# ATP-binding cassette sub-family F member 1 (Abcf1) in Rattus norvegicus [Q6MG08]

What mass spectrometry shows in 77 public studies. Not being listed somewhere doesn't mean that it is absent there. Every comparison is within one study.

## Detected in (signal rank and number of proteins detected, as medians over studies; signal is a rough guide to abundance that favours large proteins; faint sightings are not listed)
* heart primordium	rank 540 of 7200 (1 study)
* primitive heart tube	rank 630 of 7100 (1 study)
* astrocytes	rank 580 of 3700 (1 study)
* INS-1 cells	rank 750 of 5000 (1 study)
* thymus	rank 660 of 3800 (1 study)
* R28 cells	rank 760 of 4200 (1 study)
* blood	rank 460 of 1400 (1 study)
* INS-1E cells	rank 990 of 6300 (2 studies, 760 to 1200)
* INS-1 832/13 cells	rank 750 of 3200 (1 study)
* prostate	rank 920 of 3900 (1 study)
* submandibular gland	rank 1200 of 4700 (1 study)
* RCS cells	rank 1000 of 3400 (1 study)
* neurointermediate lobe of pituitary	rank 1500 of 7400 (2 studies, 1200 to 1800)
* C6 cells	rank 640 of 1300 (1 study)
* PC12 cells	rank 1000 of 3600 (3 studies, 560 to 1700)
* NR8383 cells	rank 1100 of 3700 (2 studies, 880 to 1300)
* cardiomyocytes	rank 1100 of 3500 (4 studies, 650 to 1800)
* right ventricle	rank 1400 of 5300 (1 study)
* left ventricle	rank 1400 of 5400 (1 study)
* heart	rank 1300 of 4100 (10 studies, middle half 1200 to 1300)
* spleen	rank 1000 of 2600 (1 study)
* heart left ventricle	rank 1100 of 3300 (4 studies, 670 to 1700)
* cultured neuronal cells	rank 1600 of 6300 (1 study)
* atrial cardiomyocytes	rank 1400 of 4400 (1 study)
* left atrium	rank 1600 of 5600 (1 study)
* cardiac fibroblasts	rank 1200 of 2800 (1 study)
* right atrium	rank 1700 of 5700 (1 study)
* lung	rank 1600 of 5100 (3 studies, 1300 to 2900)
* testis	rank 1300 of 3000 (4 studies, 580 to 1600)
* oligodendrocyte precursor cells	rank 1400 of 3400 (1 study)
* NR8383 macrophages	rank 850 of 1300 (1 study)
* heart ventricle	rank 1100 of 2100 (1 study)
* lateral septum	rank 1500 of 3800 (1 study)
* liver	rank 1500 of 3400 (11 studies, middle half 1300 to 1800)
* skeletal muscle	rank 1300 of 2600 (2 studies, 1100 to 1500)
* cortical neurons	rank 1900 of 4700 (1 study)
* trigeminal ganglion	rank 2000 of 4800 (1 study)
* kidney	rank 1800 of 4000 (6 studies, 1100 to 2100)
* kidney tubules	rank 2200 of 5900 (1 study)
* bone marrow mesenchymal stromal cells	rank 2500 of 7300 (1 study)
* glomerulus	rank 2300 of 6200 (1 study)
* cardiomyocyte-neuron co-culture	rank 1600 of 2500 (1 study)
* brain	rank 1900 of 3000 (4 studies, 600 to 2900)
* hippocampus	rank 2900 of 6800 (4 studies, 2100 to 3500)
* cerebellar white matter	rank 2500 of 4900 (1 study)
* spermatids	rank 2300 of 4200 (1 study)
* cerebellum molecular layer	rank 2600 of 5100 (1 study)
* medial prefrontal cortex	rank 2400 of 4500 (1 study)
* spinal cord	rank 3100 of 6600 (3 studies, 2200 to 4200)
* spermatocytes	rank 2600 of 4300 (1 study)
* frontal cortex	rank 3100 of 5800 (2 studies, 2500 to 3800)

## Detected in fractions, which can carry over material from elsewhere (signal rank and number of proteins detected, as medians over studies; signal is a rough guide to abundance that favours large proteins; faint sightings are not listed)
* INS-1E cells, membranes	rank 760 of 9300 (1 study)
* spermatids, manchette	rank 470 of 1700 (1 study)
* INS-1E cells, cytoplasm	rank 1100 of 6800 (1 study)
* INS-1E cells, nucleus	rank 2200 of 9300 (1 study)

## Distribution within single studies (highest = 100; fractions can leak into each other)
* tumor cell spheroids 100, angiotumoroids 71, microvascular fragment spheroids 45
* fractions of INS-1E cells: membranes 100, cytoplasm 77, whole 53, nucleus 24

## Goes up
* angiotumoroid (tumor cells plus microvascular fragments) vs microvascular fragment spheroid — angiotumoroids of primary rat breast tumor cells co-cultured with adipose-derived microvascular fragments in low-attachment culture vs spheroids of rat adipose-derived microvascular fragments grown in low-attachment culture — 1.6x (n=4)
* 3 days of differentiation vs undifferentiated myoblasts — membrane-enriched fraction of rat L6 myoblast cell line differentiated into myotubes — 1.4x (n=3)
* 7-day myotubes vs undifferentiated myoblasts — membrane-enriched fraction of rat L6 myoblast cell line differentiated into myotubes — 1.7x (n=3)

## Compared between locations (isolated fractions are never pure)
* brain vs liver — Rattus norvegicus — 3.6x higher (n=3)
* nucleus vs total lysate — Rattus norvegicus INS-1E cells — 2.1x lower (n=3)
* right atrium vs right ventricle — heart tissue of rats — 1.5x lower (n=3)
* testis vs liver — Rattus norvegicus — 2.1x higher (n=3)

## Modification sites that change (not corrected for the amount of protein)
* S105 phosphorylation (Q6MG08): DNP vs untreated — differentiated rat L6 myotubes — 1.7x lower (n=4)
* S105 phosphorylation (Q6MG08): hyperosmotic stress vs untreated — differentiated rat L6 myotubes — 2x lower (n=3)
* S109 phosphorylation (Q6MG08): hyperosmotic stress vs untreated — differentiated rat L6 myotubes — 1.5x lower (n=3)